**NKIRAS2, NFKB inhibitor interacting Ras like 2 in Chlorocebus sabaeus**

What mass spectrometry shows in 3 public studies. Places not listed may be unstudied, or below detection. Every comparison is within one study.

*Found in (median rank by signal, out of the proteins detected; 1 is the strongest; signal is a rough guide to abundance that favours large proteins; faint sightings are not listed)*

* Vero E6 cells; no. 2700 of 5100 (2 studies, 2400 to 3000)
* COS-7 cells; no. 3400 of 7900 (1 study)
* Vero E6 cells (Chlorocebus sabaeus with Severe acute respiratory syndrome coronavirus 2); no. 3400 of 6100 (1 study)